Title: ZMO1005 Methyltransferase, Zymomonas mobilis

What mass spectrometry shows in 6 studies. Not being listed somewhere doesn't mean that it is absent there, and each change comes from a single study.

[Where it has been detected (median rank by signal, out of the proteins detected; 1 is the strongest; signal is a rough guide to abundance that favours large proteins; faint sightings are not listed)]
- cultured cells: no. 930 of 1500 (6 studies, 810 to 1100)

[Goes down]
- cellobiose-adapted growth vs glucose growth — cell pellets of Zymomonas mobilis ZM4 expressing Caulobacter crescentus glycosyl hydrolase GH3 — 2.5x (n=3)
- aerobic vs anaerobic growth, rich medium, stationary phase — Zymomonas mobilis ZM4 cells grown in rich medium with glucose — 1.6x (n=3)
- 6 h vs first sample during ammonium-limited shift to N2 fixation — anaerobic minimal-medium cultures of Zymomonas mobilis ZM4 grown on glucose — 1.5x (n=3)
- 0.1 M isobutanol vs untreated minimal medium — Zymomonas mobilis ZM4 cultures grown anaerobically — 1.6x (n=4)
- 0.15 M isobutanol vs untreated minimal medium — Zymomonas mobilis ZM4 cultures grown anaerobically — 3.1x (n=4)